## Felis catus SDR39U1 (Short chain dehydrogenase/reductase family 39U member 1)

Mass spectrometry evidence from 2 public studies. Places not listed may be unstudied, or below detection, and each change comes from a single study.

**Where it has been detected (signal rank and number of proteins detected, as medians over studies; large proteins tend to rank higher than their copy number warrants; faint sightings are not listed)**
- brain; no. 520 of 1300 (1 study)
- renal medulla; no. 1300 of 2400 (1 study)
- renal cortex; no. 1500 of 2600 (1 study)